**SPCC777.12c Uncharacterized protein C777.12c in Schizosaccharomyces pombe**

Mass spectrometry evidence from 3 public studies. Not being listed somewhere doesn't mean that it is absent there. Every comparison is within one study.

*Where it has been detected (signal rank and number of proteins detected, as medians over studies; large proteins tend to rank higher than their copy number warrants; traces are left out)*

- cultured cells	rank 1400 of 3000 (2 studies, 1100 to 1700)

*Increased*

- thiamine (3 h, slp1 repression) vs no thiamine (3 h) [fission yeast p41-nmt1:slp1 cells grown in EMM]: 1.7x (n=4)

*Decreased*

- phosphate-free medium for 12 h vs before starvation [Schizosaccharomyces pombe whole-cell lysates]: 1.4x
- phosphate-free medium for 24 h vs before starvation [Schizosaccharomyces pombe whole-cell lysates]: 1.7x